**Trypanosoma cruzi TCDM_14419 Histone H3 variant**

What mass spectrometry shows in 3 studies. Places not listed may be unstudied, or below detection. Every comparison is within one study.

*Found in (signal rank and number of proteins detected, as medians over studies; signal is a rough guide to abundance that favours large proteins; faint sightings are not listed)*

  cultured cells [#970 of 3200 (3 studies, 660 to 2200)]
  cultured cells (Trypanosoma cruzi with Rattus norvegicus) [#1100 of 3100 (1 study)]

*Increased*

  Trypanosoma cruzi Sylvio X10 metacyclic trypomastigotes purified from culture vs Trypanosoma cruzi Sylvio X10 epimastigotes from axenic culture | metacyclic trypomastigotes vs epimastigotes | 5.4x (n=4)
  Trypanosoma cruzi Sylvio X10 amastigotes purified from infected H9-C2 cardiomyocyte cultures vs Trypanosoma cruzi Sylvio X10 epimastigotes from axenic culture | amastigotes vs epimastigotes | 16x (n=4)
  Trypanosoma cruzi Sylvio X10 cell culture-derived trypomastigotes from infected H9-C2 cardiomyocyte cultures vs Trypanosoma cruzi Sylvio X10 epimastigotes from axenic culture | cell-derived trypomastigotes vs epimastigotes | 6.1x (n=4)